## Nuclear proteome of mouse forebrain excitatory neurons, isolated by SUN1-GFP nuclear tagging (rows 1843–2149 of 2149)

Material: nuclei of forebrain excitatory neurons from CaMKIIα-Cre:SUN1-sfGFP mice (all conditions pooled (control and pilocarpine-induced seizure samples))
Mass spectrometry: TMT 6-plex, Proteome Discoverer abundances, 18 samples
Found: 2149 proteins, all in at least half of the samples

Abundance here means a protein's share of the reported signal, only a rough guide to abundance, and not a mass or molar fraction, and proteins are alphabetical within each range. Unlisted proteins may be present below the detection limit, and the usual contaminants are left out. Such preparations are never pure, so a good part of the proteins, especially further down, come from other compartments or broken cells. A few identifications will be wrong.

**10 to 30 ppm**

| gene name | accession | protein name | annotated in |
| --- | --- | --- | --- |
| Ablim2 | E9Q4K0 | Actin-binding LIM protein 2 |  |
| Abt1 | Q9QYL7 | Activator of basal transcription 1 | nucleus and nucleolus |
| Alkbh5 | Q3TSG4 | RNA demethylase ALKBH5 | nucleus |
| Anapc10 | Q8K2H6 | Anaphase-promoting complex subunit 10 |  |
| Ankrd63 | A2ARS0 | Ankyrin repeat domain-containing protein 63 |  |
| Aptx | Q6IR21 | Aptx protein |  |
| Arid5b | Q8BM75 | AT-rich interactive domain-containing protein 5B | nucleus |
| Arl14ep | Q8BIX3 | ARL14 effector protein | cytoplasm |
| Atad3a | Q925I1 | ATPase family AAA domain-containing protein 3A | mitochondrion |
| Atp2b1 | G5E829 | Plasma membrane calcium-transporting ATPase 1 | cell membrane and basolateral cell membrane |
| Atp2b4 | D1FNM9 | Calcium-transporting ATPase |  |
| Atp6v1h | Q8BVE3 | V-type proton ATPase subunit H | cytoplasmic vesicle and clathrin-coated vesicle membrane |
| Begain | A0A1B0GT88 | Brain-enriched guanylate kinase-associated protein |  |
| Ccdc71 | Q8VEG0 | Coiled-coil domain-containing protein 71 |  |
| Ccdc7a | Q9D541 | Coiled-coil domain-containing protein 7A |  |
| Ccnk | Q3U3M5 | Cyclin-K |  |
| Cep170 | Q6A065 | Centrosomal protein of 170 kDa | cytoplasm and cytoskeleton |
| Chchd6 | Q91VN4 | MICOS complex subunit Mic25 | mitochondrion |
| Chlsn | Q9CXL3 | Cholesin | secreted |
| Clk2 | E9Q5Y1 | Dual-specificity protein kinase CLK2 |  |
| Cntnap1 | O54991 | Contactin-associated protein 1 | membrane and cell junction |
| Cramp1 | Q6PG95 | Protein cramped-like | nucleus |
| Crebbp | F8VPR5 | CREB-binding protein |  |
| Ctbp1 | O88712 | C-terminal-binding protein 1 | cytoplasm and nucleus |
| Ctnna2 | E0CXB9 | Catenin alpha-2 |  |
| Dap3 | G3X9M0 | 28S ribosomal protein S29, mitochondrial |  |
| Dctn3 | Q9Z0Y1 | Dynactin subunit 3 | cytoplasm and cytoskeleton |
| Dda1 | Q9D9Z5 | DET1- and DDB1-associated protein 1 |  |
| Ddx19a | Q61655 | ATP-dependent RNA helicase DDX19A | cytoplasm and nucleus |
| Ddx19b | Q8BZY3 | DEAD (Asp-Glu-Ala-Asp) box polypeptide 19b |  |
| Ddx49 | Q4FZF3 | Probable ATP-dependent RNA helicase DDX49 | nucleus and nucleolus |
| Dedd | Q3UYN3 | Putative uncharacterized protein |  |
| Dgkz | A2AHK0 | Diacylglycerol kinase |  |
| Dhx29 | Q6PGC1 | ATP-dependent RNA helicase DHX29 | cytoplasm |
| Dhx33 | Q80VY9 | ATP-dependent RNA helicase DHX33 | nucleus and nucleolus |
| Dlx6 | P70397 | Homeobox protein DLX-6 | nucleus |
| Dnttip1 | Q99LB0 | Deoxynucleotidyltransferase terminal-interacting protein 1 | nucleus |
| Dync1li1 | Q8R1Q8 | Cytoplasmic dynein 1 light intermediate chain 1 | cytoplasm and chromosome |
| Eif3f | Q3U8X1 | Eukaryotic translation initiation factor 3 subunit F |  |
| Eif3l | Q8QZY1 | Eukaryotic translation initiation factor 3 subunit L | cytoplasm |
| Eif3m | Q99JX4 | Eukaryotic translation initiation factor 3 subunit M | cytoplasm |
| Eif4b | Q3THB0 | Putative uncharacterized protein |  |
| Eloc | A0A087WNT1 | Elongin-C |  |
| Emc1 | A1L2Z3 | C230096C10Rik protein |  |
| Emx1 | Q04742 | Homeobox protein EMX1 | nucleus |
| Epb41l3 | Q9WV92 | Band 4.1-like protein 3 | cytoplasm and cytoskeleton |
| Exoc2 | Q9D4H1 | Exocyst complex component 2 | midbody and midbody ring |
| Exosc3 | Q7TQK4 | Exosome complex component RRP40 | cytoplasm and nucleus |
| Fgb | Q8K0E8 | Fibrinogen beta chain | secreted |
| Fgg | Q3UER8 | Fibrinogen gamma chain |  |
| Gpr89 | Q8BS95 | Golgi pH regulator | Golgi |
| Grin1 | A2AI21 | Glutamate receptor ionotropic, NMDA 1 |  |
| Gtf2f2 | Q8R0A0 | General transcription factor IIF subunit 2 | nucleus |
| Hsp90aa1 | P07901 | Heat shock protein HSP 90-alpha | nucleus and cytoplasm |
| Isg20l2 | A0A0R4J0R3 | Interferon-stimulated 20 kDa exonuclease-like 2 |  |
| Keap1 | Q9Z2X8 | Kelch-like ECH-associated protein 1 | cytoplasm and nucleus |
| Klc1 | Q7M6Z6 | Kinesin light chain 1T |  |
| Kpna2 | P52293 | Importin subunit alpha-1 | cytoplasm and nucleus |
| Lactb | Q80UJ8 | Lactb protein |  |
| Lin9 | A0A0A6YVZ7 | Protein lin-9 homolog |  |
| LRWD1 | Q8BUI3 | Leucine-rich repeat and WD repeat-containing protein 1 | nucleus and chromosome |
| Maco1 | Q7TQE6 | Macoilin | rough endoplasmic reticulum membrane and nucleus |
| Map1lc3a | Q91VR7 | Microtubule-associated protein 1 light chain 3 alpha | endomembrane system and cytoplasmic vesicle |
| Map7d2 | A2AG50 | MAP7 domain-containing protein 2 | cytoplasm and cytoskeleton |
| Mapre3 | Q6PER3 | Microtubule-associated protein RP/EB family member 3 | cytoplasm and cytoskeleton |
| Mbd5 | Q69ZJ2 | MKIAA1461 protein |  |
| Mcu | Q3UMR5 | Calcium uniporter protein, mitochondrial | mitochondrion |
| Mib1 | A2RRJ6 | Mib1 protein |  |
| Mlec | Q6ZQI3 | Malectin | endoplasmic reticulum |
| Mphosph6 | Q9D1Q1 | M-phase phosphoprotein 6 | nucleus and nucleolus |
| Ncdn | Q9Z0E0 | Neurochondrin | cytoplasm and cytosol |
| Nepro | Q8R2U2 | Nucleolus and neural progenitor protein | nucleus and nucleolus |
| Nol12 | Q8BG17 | Nucleolar protein 12 | nucleus and nucleolus |
| Nsmce2 | Q91VT1 | E3 SUMO-protein ligase NSE2 | nucleus and chromosome |
| Olig1 | Q9JKN5 | Oligodendrocyte transcription factor 1 | nucleus |
| Opcml | Q3TYL3 | Putative uncharacterized protein |  |
| Pfkm | P47857 | ATP-dependent 6-phosphofructokinase, muscle type | cytoplasm and cell projection |
| Phf23 | Q8BSN5 | PHD finger protein 23 | nucleus and cytoplasm |
| Pip5k1a | P70182 | Phosphatidylinositol 4-phosphate 5-kinase type-1 alpha | cell membrane and cytoplasm |
| Polr1g | Q76KJ5 | DNA-directed RNA polymerase I subunit RPA34 | nucleus and nucleolus |
| Ppil2 | Q9D787 | RING-type E3 ubiquitin-protein ligase PPIL2 | nucleus |
| Ppp2r5c | Q60996 | Serine/threonine-protein phosphatase 2A 56 kDa regulatory subunit gamma isoform | nucleus and chromosome |
| Ppp3ca | P63328 | Protein phosphatase 3 catalytic subunit alpha | cytoplasm and cell membrane |
| Rab11fip2 | G3XA57 | Rab11 family-interacting protein 2 | cell membrane and recycling endosome membrane |
| Ranbp1 | P34022 | Ran-specific GTPase-activating protein |  |
| Rfc2 | Q9D0K3 | Putative uncharacterized protein |  |
| Rpp38 | A2AJG0 | Ribonuclease P protein subunit p38 |  |
| Ryr2 | E9Q401 | Ryanodine receptor 2 | sarcoplasmic reticulum membrane |
| Sac3d1 | A6H687 | SAC3 domain-containing protein 1 | cytoplasm and cytoskeleton |
| Sall2 | Q8CHG2 | MKIAA0360 protein |  |
| Sbf1 | Q6ZPE2 | Myotubularin-related protein 5 | cytoplasm and perinuclear region |
| Sec61a2 | Q9JLR1 | Protein transport protein Sec61 subunit alpha isoform 2 | endoplasmic reticulum |
| Shank2 | D3Z5K8 | SH3 and multiple ankyrin repeat domains protein 2 |  |
| Shisa7 | Q8C3Q5 | Protein shisa-7 | postsynaptic density membrane |
| Ski | B1AUF1 | Ski oncogene |  |
| Slc25a3 | G5E902 | MCG10343, isoform CRA_b |  |
| Slc27a4 | Q91VE0 | Long-chain fatty acid transport protein 4 | endoplasmic reticulum |
| Slx1b | Q8BX32 | Structure-specific endonuclease subunit SLX1 | nucleus |
| Slx9 | P58468 | Ribosome biogenesis protein SLX9 homolog | nucleus and nucleolus |
| Sorbs2 | Q3UTJ2 | Sorbin and SH3 domain-containing protein 2 | cytoplasm and perinuclear region |
| Spock1 | Q62288 | Testican-1 | secreted and extracellular space |
| Spon1 | Q8VCC9 | Spondin-1 | secreted and extracellular space |
| Ssbp2 | Q9CYZ8 | Single-stranded DNA-binding protein 2 | nucleus |
| Syne3 | Q4FZC9 | Nesprin-3 | nucleus and rough endoplasmic reticulum |
| Syngr3 | Q8R191 | Synaptogyrin-3 | cytoplasmic vesicle and secretory vesicle |
| Taf11 | Q99JX1 | Transcription initiation factor TFIID subunit 11 | nucleus |
| Tbrg1 | Q3UB74 | Transforming growth factor beta regulator 1 | nucleus |
| Thap11 | Q9JJD0 | THAP domain-containing protein 11 | nucleus and cytoplasm |
| Thra | P63058 | Thyroid hormone receptor alpha | nucleus and cytoplasm |
| Tmem43 | Q9DBS1 | Transmembrane protein 43 | endoplasmic reticulum and nucleus |
| Trmt1l | A0A0R4J0U8 | RIKEN cDNA 1190005F20, isoform CRA_a |  |
| Usp31 | E9Q6Y8 | Ubiquitin-specific peptidase 31 |  |
| Wac | Q924H7 | WW domain-containing adapter protein with coiled-coil | nucleus |
| Zbtb11 | G5E8B9 | Zinc finger and BTB domain-containing protein 11 | nucleus and nucleolus |
| Zcchc24 | B2RVL6 | Zinc finger CCHC domain-containing protein 24 |  |
| Zcchc8 | Q9CYA6 | Zinc finger CCHC domain-containing protein 8 | nucleus and nucleoplasm |
| Zfp212 | Q6ZPF1 | MKIAA3011 protein |  |
| Znf143 | O70230 | Zinc finger protein 143 | nucleus |
| Znf385a | Q8VD12 | Zinc finger protein 385A | cytoplasm and nucleus |
| Znf771 | Q8BJ90 | Zinc finger protein 771 | nucleus |
| Znf787 | Q8BIF9 | Zinc finger protein 787 | nucleus |
| Zwint | Q9CQU5 | Outer kinetochore KNL1 complex subunit ZWINT | nucleus and chromosome |

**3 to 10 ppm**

| symbol | accession | protein | annotated in |
| --- | --- | --- | --- |
| 2210016L21Rik | A0A0R4J099 | RIKEN cDNA 2210016L21 gene |  |
| Arpc2 | Q3UA52 | Arp2/3 complex 34 kDa subunit |  |
| Asf1a | Q9CQE6 | Histone chaperone ASF1A | nucleus and chromosome |
| Asphd2 | Q80VP9 | Aspartate beta-hydroxylase domain-containing protein 2 | membrane |
| Astn1 | Q61137 | Astrotactin-1 | cell membrane and perikaryon |
| Atm | Q62388 | Serine-protein kinase ATM | nucleus and cytoplasmic vesicle |
| Atp2b2 | D5L240 | Calcium-transporting ATPase |  |
| Banp | Q8VBU8 | Protein BANP | nucleus and cytoplasm |
| BC085271 | Q5U445 | cDNA sequence BC085271 |  |
| Bcap29 | Q61334 | B-cell receptor-associated protein 29 | endoplasmic reticulum |
| Bend3 | Q6PAL0 | BEN domain-containing protein 3 | nucleus and nucleolus |
| Bhlhe22 | A0A0R4J056 | Basic helix-loop-helix domain containing, class B5 |  |
| Camsap3 | Q80VC9 | Calmodulin-regulated spectrin-associated protein 3 | cytoplasm and cytoskeleton |
| Camta2 | Q80Y50 | Calmodulin-binding transcription activator 2 | nucleus |
| Cdc26 | Q99JP4 | Anaphase-promoting complex subunit CDC26 | nucleus |
| Cenpc | P49452 | Centromere protein C | nucleus and chromosome |
| Cfl1 | Q9CX22 | Putative uncharacterized protein |  |
| Cggbp1 | Q8BHG9 | CGG triplet repeat-binding protein 1 | nucleus |
| Chadl | E9Q7T7 | Chondroadherin-like protein | secreted and extracellular space |
| Clp1 | Q99LI9 | Polyribonucleotide 5'-hydroxyl-kinase Clp1 | nucleus |
| Coro1c | Q3TEU8 | Coronin |  |
| Cul1 | Q3UIA5 | Putative uncharacterized protein |  |
| Cwf19l2 | Q8BG79 | CWF19-like protein 2 |  |
| Ddx20 | Q9JJY4 | Probable ATP-dependent RNA helicase DDX20 | cytoplasm and nucleus |
| Dgke | Q9R1C6 | Diacylglycerol kinase epsilon | membrane and cytoplasm |
| Dlgap1 | Q9D415 | Disks large-associated protein 1 | cell membrane and postsynaptic density |
| Dlgap2 | Q0VF59 | Disks large-associated protein 2 |  |
| Dlgap4 | B1AZP2 | Disks large-associated protein 4 | membrane |
| Dnajc16 | Q80TN4 | DnaJ homolog subfamily C member 16 | endoplasmic reticulum |
| Dnm1 | P39053 | Dynamin-1 | cell membrane and membrane |
| Drosha | Q5HZJ0 | Ribonuclease 3 | nucleus and nucleolus |
| Dync1i1 | D3Z0M6 | Cytoplasmic dynein 1 intermediate chain 1 |  |
| Dync1li2 | Q6PDL0 | Cytoplasmic dynein 1 light intermediate chain 2 | cytoplasm and cytoskeleton |
| Eef1d | A0A0R4J1E2 | Elongation factor 1-delta |  |
| Eif2s3x | Q3UIJ2 | Putative uncharacterized protein |  |
| Eif3e | P60229 | Eukaryotic translation initiation factor 3 subunit E | cytoplasm and nucleus |
| Ell2 | B9EKX8 | Ell2 protein |  |
| Elmsan1 | E9Q2I4 | ELM2 and Myb/SANT-like domain-containing 1 |  |
| Elp3 | Q9CZX0 | Elongator complex protein 3 | cytoplasm and nucleus |
| Epop | Q7TNS8 | Elongin BC and Polycomb repressive complex 2-associated protein | nucleus and chromosome |
| Eprs | B9EIU1 | Glutamyl-prolyl-tRNA synthetase |  |
| Erc1 | F8VPM7 | ELKS/Rab6-interacting/CAST family member 1 |  |
| Erc2 | Q6PH08 | ERC protein 2 | cytoplasm and synapse |
| Esco1 | Q3ULS5 | Putative uncharacterized protein |  |
| Exoc5 | Q3TPX4 | Exocyst complex component 5 | cytoplasm and midbody |
| Exoc7 | O35250 | Exocyst complex component 7 | cytoplasm and cytosol |
| Exosc5 | Q9CRA8 | Exosome complex component RRP46 | nucleus and nucleolus |
| Fosb | P13346 | Protein FosB | nucleus |
| Fubp3 | Q3TIX6 | Far upstream element (FUSE)-binding protein 3 |  |
| Fzr1 | Q3U2B8 | Putative uncharacterized protein |  |
| Gm340 | F6RGI3 | Ligand dependent nuclear receptor corepressor |  |
| Gnb5 | P62881 | Guanine nucleotide-binding protein subunit beta-5 | membrane |
| Gpc6 | Q8R3X6 | Glypican 6 |  |
| Gprin1 | Q3UNH4 | G protein-regulated inducer of neurite outgrowth 1 | cell membrane and cell projection |
| Gsk3b | E9QAQ5 | Glycogen synthase kinase-3 beta |  |
| Hapln4 | Q80WM4 | Hyaluronan and proteoglycan link protein 4 | secreted and extracellular space |
| Hirip3 | Q8BLH7 | HIRA-interacting protein 3 | nucleus |
| Hlf | Q8BW74 | Hepatic leukemia factor | nucleus |
| Hsd17b10 | A2AFQ2 | 3-hydroxyacyl-CoA dehydrogenase type-2 |  |
| Hsd17b12 | O70503 | Very-long-chain 3-oxoacyl-CoA reductase | endoplasmic reticulum |
| Icam5 | Q60625 | Intercellular adhesion molecule 5 | membrane |
| Irf2 | P23906 | Interferon regulatory factor 2 | nucleus |
| Jakmip2 | D3YXK0 | Janus kinase and microtubule-interacting protein 2 |  |
| Jarid2 | Q62315 | Protein Jumonji | nucleus |
| Jph4 | Q80WT0 | Junctophilin-4 | cell membrane and endoplasmic reticulum |
| Kcnab2 | E0CXZ9 | Voltage-gated potassium channel subunit beta-2 |  |
| Kctd12 | A0A0R4J2B2 | BTB/POZ domain-containing protein KCTD12 |  |
| Klf9 | O35739 | Krueppel-like factor 9 | nucleus |
| Kmt2e | Q3UG20 | Inactive histone-lysine N-methyltransferase 2E | chromosome and cytoplasm |
| Lgi1 | Q9JIA1 | Leucine-rich glioma-inactivated protein 1 | secreted and synapse |
| Lrrc7 | E9Q6L9 | Leucine-rich repeat-containing protein 7 |  |
| Lsm5 | P62322 | U6 snRNA-associated Sm-like protein LSm5 | nucleus |
| Mcts1 | Q9DB27 | Malignant T-cell-amplified sequence 1 | cytoplasm |
| Mgst3 | Q9CPU4 | Glutathione S-transferase 3, mitochondrial | mitochondrion |
| mKIAA0034 | Q80U89 | MKIAA0034 protein |  |
| Mog | Q80YU5 | Myelin oligodendrocyte glycoprotein |  |
| Mogs | Q3U026 | Putative uncharacterized protein |  |
| Msl3b | G3X992 | MSL complex subunit 3B | nucleus |
| Mtch1 | Q791T5 | Mitochondrial carrier homolog 1 | mitochondrion |
| Mthfd1 | Q3TW74 | Putative uncharacterized protein |  |
| Myo6 | V9GX76 | Unconventional myosin-VI |  |
| Naa40 | Q8VE10 | N-alpha-acetyltransferase 40 | cytoplasm and nucleus |
| Nat14 | Q8BVG8 | Probable N-acetyltransferase 14 | membrane |
| Nfatc2 | Q60591 | Nuclear factor of activated T-cells, cytoplasmic 2 | cytoplasm and nucleus |
| Nfe2l1 | Q6KAM4 | MFLJ00380 protein |  |
| Nomo1 | Q6GQT9 | BOS complex subunit NOMO1 | endoplasmic reticulum |
| Nr2e1 | Q64104 | Nuclear receptor subfamily 2 group E member 1 | nucleus |
| Nrxn2 | E9Q7X7 | Neurexin-2 | presynaptic cell membrane |
| Nthl1 | B2RSG2 | Endonuclease III-like protein 1 |  |
| Orc2 | Q60862 | Origin recognition complex subunit 2 | nucleus |
| Pafah1b1 | P63005 | Platelet-activating factor acetylhydrolase IB subunit beta | cytoplasm and cytoskeleton |
| Parp2 | O88554 | Poly [ADP-ribose] polymerase 2 | nucleus and chromosome |
| Patz1 | Q5NBY9 | POZ (BTB) and AT hook-containing zinc finger 1 | nucleus |
| Pcdhgc5 | Q91XW9 | MCG133388, isoform CRA_f |  |
| Pfkp | Q8C605 | ATP-dependent 6-phosphofructokinase |  |
| Phf21b | Q6NXL0 | Phf21b protein |  |
| Polr1b | P70700 | DNA-directed RNA polymerase I subunit RPA2 | nucleus and nucleolus |
| Polr1f | Q78WZ7 | DNA-directed RNA polymerase I subunit RPA43 | nucleus and nucleolus |
| Ppp1r9a | H3BJD6 | Protein phosphatase 1, regulatory (inhibitor) subunit 9A |  |
| Ppp2r2a | Q571J7 | Serine/threonine-protein phosphatase 2A 55 kDa regulatory subunit B |  |
| Ppp3cb | P48453 | Serine/threonine-protein phosphatase 2B catalytic subunit beta isoform | cytoplasm |
| Prdx5 | P99029 | Peroxiredoxin-5, mitochondrial | mitochondrion and cytoplasm |
| Prkacb | P68181 | cAMP-dependent protein kinase catalytic subunit beta | cytoplasm and cell membrane |
| Prkdc | P97313 | DNA-dependent protein kinase catalytic subunit | nucleus and nucleolus |
| Psmd11 | Q3THG2 | Putative uncharacterized protein |  |
| Psmd2 | Q3TI61 | Putative uncharacterized protein |  |
| Q5XFZ0 | Q5XFZ0 | UPF0711 protein C18orf21 homolog |  |
| Rad50 | P70388 | DNA repair protein RAD50 | nucleus and chromosome |
| Rbms1 | E9PZ21 | RNA-binding motif, single-stranded-interacting protein 1 |  |
| Rcn2 | Q3TE95 | Putative uncharacterized protein |  |
| Reep2 | Q8VCD6 | Receptor expression-enhancing protein 2 | membrane |
| Rfc1 | G3UWX1 | Replication factor C subunit 1 |  |
| Rims1 | Q99NE5 | Regulating synaptic membrane exocytosis protein 1 | cell membrane and synapse |
| Rpp40 | Q8R1F9 | Ribonuclease P protein subunit p40 | nucleus and nucleolus |
| Rtca | Q3TIJ4 | Putative uncharacterized protein |  |
| Rxrb | A0A068BGT5 | Retinoid X receptor beta |  |
| Sccpdh | Q8R127 | Saccharopine dehydrogenase-like oxidoreductase |  |
| Smad2 | Q62432 | Mothers against decapentaplegic homolog 2 | cytoplasm and nucleus |
| Snap47 | Q8R570 | Synaptosomal-associated protein 47 | endomembrane system and cytoplasm |
| Spats2 | Q8K1N4 | Spermatogenesis-associated serine-rich protein 2 | cytoplasm |
| Srp72 | F8VQC1 | Signal recognition particle subunit SRP72 |  |
| Syn2 | Q64332 | Synapsin-2 | synapse |
| Tbl2 | Q9CY49 | Putative uncharacterized protein |  |
| Tfdp2 | A0A087WPU8 | Transcription factor Dp-2 |  |
| Tigd2 | Q0VBL1 | Tigger transposable element-derived protein 2 | nucleus |
| Tlk1 | Q8C0V0 | Serine/threonine-protein kinase tousled-like 1 | nucleus |
| Tmed10 | Q9D1D4 | Transmembrane emp24 domain-containing protein 10 | endoplasmic reticulum and Golgi |
| Trim26 | J3QN94 | Tripartite motif-containing protein 26 |  |
| Ttf1 | Q62187 | Transcription termination factor 1 | nucleus and nucleolus |
| Upf2 | A2AT37 | Regulator of nonsense transcripts 2 | cytoplasm and perinuclear region |
| Wasf1 | Q8R5H6 | Actin-binding protein WASF1 | cytoplasm and cytoskeleton |
| Wdr37 | Q3UK24 | Putative uncharacterized protein |  |
| Wdr55 | Q9CX97 | WD repeat-containing protein 55 | nucleus and nucleolus |
| Ybx1 | P62960 | Y-box-binding protein 1 | cytoplasm and nucleus |
| Ybx3 | Q9JKB3 | Y-box-binding protein 3 | cytoplasm and nucleus |
| Yipf5 | Q9EQQ2 | Protein YIPF5 | Golgi and cytoplasmic vesicle |
| Zbtb2 | Q3V1Q5 | Zinc finger and BTB domain-containing protein 2 |  |
| Zcchc7 | B1AX39 | Zinc finger CCHC domain-containing protein 7 | nucleus and nucleolus |
| Zcchc9 | Q8R1J3 | Zinc finger CCHC domain-containing protein 9 | nucleus and nucleolus |
| Zfp341 | Q6PGC9 | Zinc finger protein 341 |  |
| Zfp444 | Q3TDV8 | Zinc finger protein 444 |  |
| Zfta | Q4VA45 | Zinc finger translocation-associated protein |  |
| Znf608 | Q56A10 | Zinc finger protein 608 |  |
| Znf654 | Q9DAU9 | Zinc finger protein 654 | nucleus |
| Znf655 | Q9CZP3 | Zinc finger protein 655 | nucleus |

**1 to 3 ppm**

| gene | accession | protein name | annotated in |
| --- | --- | --- | --- |
| Aak1 | Q3UHJ0 | AP2-associated protein kinase 1 | cell membrane and membrane |
| Actr10 | Q9QZB7 | Actin-related protein 10 | cytoplasm and cytoskeleton |
| Agpat1 | A0A0R4J263 | 1-acyl-sn-glycerol-3-phosphate acyltransferase |  |
| Ajm1 | A2AJA9 | Apical junction component 1 homolog | apical cell membrane and cell projection |
| Aldh3a2 | B1ATI0 | Aldehyde dehydrogenase |  |
| Arpc3 | Q9JM76 | Actin-related protein 2/3 complex subunit 3 | cytoplasm and cytoskeleton |
| Clpb | E9PY58 | Caseinolytic peptidase B protein homolog |  |
| Coro1a | O89053 | Coronin-1A | cytoplasm and cytoskeleton |
| Dcaf7 | P61963 | DDB1- and CUL4-associated factor 7 | cytoplasm and nucleus |
| Ddx28 | Q9CWT6 | Probable ATP-dependent RNA helicase DDX28 | nucleus and mitochondrion |
| Dip2b | Q3UH60 | Disco-interacting protein 2 homolog B | cell projection and dendrite |
| Dnajb5 | A2AG30 | DnaJ (Hsp40) homolog, subfamily B, member 5, isoform CRA_a |  |
| Esrra | O08580 | Steroid hormone receptor ERR1 | nucleus and cytoplasm |
| Gpkow | Q56A08 | G-patch domain and KOW motifs-containing protein | nucleus |
| Gprasp1 | Q5U4C1 | G-protein coupled receptor-associated sorting protein 1 | cytoplasm |
| Gtf2f1 | Q3THK3 | General transcription factor IIF subunit 1 | nucleus |
| Hspa4 | Q571M2 | MKIAA4025 protein |  |
| Huwe1 | A2AFQ0 | E3 ubiquitin-protein ligase HUWE1 |  |
| Ighg3 | A0A075B5P5 | Immunoglobulin heavy constant gamma 3 |  |
| Mtcp1 | Q60945 | Protein p13 MTCP-1 |  |
| Ndufa9 | Q9DC69 | NADH dehydrogenase [ubiquinone] 1 alpha subcomplex subunit 9, mitochondrial | mitochondrion |
| Nup188 | Q6ZQH8 | Nucleoporin NUP188 | nucleus and nuclear pore complex |
| Prr14 | Q7TPN9 | Proline-rich protein 14 | chromosome and nucleus |
| Rfc3 | Q8R323 | Replication factor C subunit 3 | nucleus |
| Rpp25 | Q91WE3 | Ribonuclease P protein subunit p25 | nucleus and nucleolus |
| Shank1 | D3YZU1 | SH3 and multiple ankyrin repeat domains protein 1 | cytoplasm and synapse |
| Shank3 | A0A0A0MQD5 | SH3 and multiple ankyrin repeat domains protein 3 |  |
| Smad3 | Q8BUN5 | Mothers against decapentaplegic homolog 3 | cytoplasm and nucleus |
| Spats2l | E9PVQ3 | SPATS2-like protein |  |
| Surf4 | Q64310 | Surfeit locus protein 4 | endoplasmic reticulum and Golgi |
| Tspyl1 | O88852 | Testis-specific Y-encoded-like protein 1 | nucleus and nucleolus |
| Vars | G3UY93 | Valine--tRNA ligase |  |
| Zbtb40 | Q6PCS8 | Zinc finger and BTB domain containing 40 |  |
| Znf131 | Q8K3J5 | Zinc finger protein 131 | nucleus |

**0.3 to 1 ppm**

| symbol | protein id | protein name |
| --- | --- | --- |
| Hspa12a | Q8K0U4 | Heat shock 70 kDa protein 12A |
| Jrkl | B2RRL2 | Jerky protein homolog-like |
| Mest | D3Z383 | Mesoderm specific transcript, isoform CRA_a |
| Prmt5 | A0A0R4J049 | Protein arginine N-methyltransferase 5 |
| Shprh | Q7TPQ3 | E3 ubiquitin-protein ligase SHPRH |
| Trim56 | A0A0R4J0Q6 | E3 ubiquitin-protein ligase TRIM56 |